== Bacillus subtilis Agmatinase (speB) [P70999] ==

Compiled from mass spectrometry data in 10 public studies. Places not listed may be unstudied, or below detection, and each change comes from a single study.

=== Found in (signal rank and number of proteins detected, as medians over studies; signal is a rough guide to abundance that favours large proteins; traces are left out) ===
• cultured cells: #380 of 1700 (6 studies, 180 to 710)
• spores and germinating cells: #400 of 1500 (1 study)
• spores: #420 of 1500 (2 studies, 370 to 460)
• pellicle biofilm: #580 of 2500 (1 study)

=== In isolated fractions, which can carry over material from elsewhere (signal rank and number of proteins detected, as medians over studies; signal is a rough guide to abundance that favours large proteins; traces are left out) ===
• cultured cells, soluble fraction: #280 of 1700 (1 study)

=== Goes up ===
• Bacillus subtilis 168 cells grown in LB; ymcA deletion vs wild type, late exponential phase: 3-fold (n=4)
• Bacillus subtilis 168 cells grown in LB; ymcA deletion vs (p)ppGpp0 parent, late exponential phase: 1.8-fold (n=4)

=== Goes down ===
• Bacillus subtilis PY79 wild-type cells; 3% ethanol (60 min) vs untreated: 2.2-fold (n=3)
• Bacillus subtilis PY79 cells with clean deletion of rsbRA-rsbS and all other stressosome components; 3% ethanol (60 min) vs untreated, in stressosome deletion strain: 2.2-fold (n=3)
• Bacillus subtilis PY79 cells with stop codons in rsbRA and rsbS and deletion of other stressosome components; 3% ethanol (60 min) vs untreated, in rsbRA/rsbS stop-codon strain: 2.5-fold (n=3)
• Bacillus subtilis cultures grown in LB medium at 37 °C; 60 min at 54 °C vs before heat shock, wild type: 2.8-fold (n=3)
• Bacillus subtilis 168 cells grown in LB; transition phase vs late exponential phase, wild type: 2.2-fold (n=4)
• Bacillus subtilis 168 cells grown in LB; transition phase vs late exponential phase, ymcA deletion: 2-fold (n=4)
• pellicle biofilm of Bacillus subtilis NCIB 3610; 20 h vs 8 h of biofilm growth: 1.7-fold (n=3)
• pellicle biofilm of Bacillus subtilis NCIB 3610; 32 h vs 8 h of biofilm growth: 1.7-fold (n=3)